## DPPA2 – Developmental pluripotency-associated protein 2, Homo sapiens

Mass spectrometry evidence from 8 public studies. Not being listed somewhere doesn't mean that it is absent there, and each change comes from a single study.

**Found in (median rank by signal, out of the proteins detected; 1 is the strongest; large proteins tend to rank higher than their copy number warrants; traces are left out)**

- trophectoderm-like cells [#1800 of 8600 (1 study)]
- naive pluripotent stem cells [#2400 of 4300 (1 study)]
- embryonic stem cells [#3900 of 6900 (1 study)]
- Ramos cells [#4400 of 6800 (1 study)]

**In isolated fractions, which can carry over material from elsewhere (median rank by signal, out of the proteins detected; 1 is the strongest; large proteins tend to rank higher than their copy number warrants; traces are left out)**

- naive pluripotent stem cells, chromatin [#1100 of 5600 (1 study)]

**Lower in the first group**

- day 7 of neuronal induction vs undifferentiated iPSCs, in human iPSC-derived cells carrying doxycycline-inducible NGN2, cultured feeder-free: quantified only in iPSC (n=3)
- day 14 of neuronal induction vs undifferentiated iPSCs, in human iPSC-derived cells carrying doxycycline-inducible NGN2, cultured feeder-free: quantified only in iPSC (n=3)
- day 3 of neuronal differentiation vs undifferentiated iPSCs, in human KOLF2.1J iPSCs differentiated into neurons in culture: 25x (n=5)
- day 7 of neuronal differentiation vs undifferentiated iPSCs, in human KOLF2.1J iPSCs differentiated into neurons in culture: quantified only in day 0 (n=5)
- day 10 of neuronal differentiation vs undifferentiated iPSCs, in human KOLF2.1J iPSCs differentiated into neurons in culture: quantified only in day 0 (n=5)
- day 14 of neuronal differentiation vs undifferentiated iPSCs, in human KOLF2.1J iPSCs differentiated into neurons in culture: quantified only in day 0 (n=5); this study has 2 more such comparisons
- 2% DMSO vs N2B27 medium without DMSO, in human naive pluripotent stem cells differentiated in 2D culture toward trophectoderm: 6.9x

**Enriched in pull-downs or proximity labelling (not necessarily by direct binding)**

- DPPA2 pull-down vs mouse IgG control, wild-type clones, in RIME chromatin immunoprecipitations from human NCI-H661 lung cancer cells: quantified only in WT DPPA2 IP (n=3)
- DPPA4 pull-down in wild-type vs DPPA2+4 double-knockout clones, in RIME chromatin immunoprecipitations from human NCI-H661 lung cancer cells: quantified only in WT DPPA4 IP (n=4)